**TG 17:0_34:2**

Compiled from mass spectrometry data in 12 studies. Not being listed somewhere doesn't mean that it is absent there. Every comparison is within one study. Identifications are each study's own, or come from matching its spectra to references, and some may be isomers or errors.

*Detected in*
* blood plasma (Homo sapiens)  4 studies
* blood serum (Bos taurus)  1 study
* melanoma xenograft tumor (Homo sapiens with Mus musculus)  1 study
* blood serum (Homo sapiens)  1 study
* umbilical cord blood plasma (Homo sapiens)  1 study
* MCF-7 cells (Homo sapiens)  1 study
* T-47D cells (Homo sapiens)  1 study
* A549 cells (Homo sapiens)  1 study
* bone marrow-derived macrophages (Mus musculus)  1 study
* blood plasma (Mus musculus)  1 study
* liver (Mus musculus)  1 study

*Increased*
* long-chain triglyceride ketogenic diet vs control diet — plasma of mice bearing A375 human melanoma xenografts — 2.3x (n=11)
* LCT-MCT ketogenic diet vs control diet — plasma of mice bearing A375 human melanoma xenografts — 1.9x (n=10)
* long-chain triglyceride ketogenic diet vs control diet — plasma of mice bearing WM3000 human melanoma xenografts — 2.9x (n=12)
* LCT-MCT ketogenic diet vs control diet — plasma of mice bearing WM3000 human melanoma xenografts — 2.7x (n=12); this study has 3 more such comparisons
* TLR3 ligand (48 h) vs no ligand, both preloaded with acetylated LDL — bone marrow-derived macrophages from male C57BL/6J mice — 3.6x (n=4)
* TLR4 ligand (48 h) vs no ligand, both preloaded with acetylated LDL — bone marrow-derived macrophages from male C57BL/6J mice — 7.6x (n=4)
* TLR7 ligand (48 h) vs no ligand, both preloaded with acetylated LDL — bone marrow-derived macrophages from male C57BL/6J mice — 5x (n=4)
* TLR9 ligand (48 h) vs no ligand, both preloaded with acetylated LDL — bone marrow-derived macrophages from male C57BL/6J mice — 1.9x (n=4)
* TLR2 ligand (24 h) vs untreated — bone marrow-derived macrophages differentiated in culture from C57BL/6J mice — 1.6x (n=4)
* TLR9 ligand (24 h) vs untreated — bone marrow-derived macrophages differentiated in culture from C57BL/6J mice — 1.8x (n=4)
* TLR2 ligand (48 h) vs untreated — bone marrow-derived macrophages differentiated in culture from C57BL/6J mice — 2.8x (n=4)
* TLR3 ligand (48 h) vs untreated — bone marrow-derived macrophages differentiated in culture from C57BL/6J mice — 6.3x (n=4); this study has 3 more such comparisons
* TLR2 ligand (48 h) vs untreated — bone marrow-derived macrophages from C57BL/6J mice — 3.9x (n=4)
* TLR3 ligand (48 h) vs untreated — bone marrow-derived macrophages from C57BL/6J mice — 16x (n=4)
* TLR4 ligand (48 h) vs untreated — bone marrow-derived macrophages from C57BL/6J mice — 15x (n=4)
* TLR7 ligand (48 h) vs untreated — bone marrow-derived macrophages from C57BL/6J mice — 11x (n=4)
* TLR9 ligand (48 h) vs untreated — bone marrow-derived macrophages from C57BL/6J mice — 5.2x (n=4)
* interferon-gamma vs untreated — bone marrow-derived macrophages from C57BL/6J mice, wild-type — 2.1x (n=4)
* TLR3 ligand vs untreated — bone marrow-derived macrophages from C57BL/6J mice, wild-type — 4.2x (n=4)
* TLR4 ligand vs untreated — bone marrow-derived macrophages from C57BL/6J mice, wild-type — 3.9x (n=4)
* TLR4 ligand plus interferon-gamma vs untreated — bone marrow-derived macrophages from C57BL/6J mice, wild-type — 12x (n=4); this study has 3 more such comparisons

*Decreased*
* giredestrant plus palbociclib (7 days) vs DMSO — human T-47D breast cancer cells — 1.8x (n=4)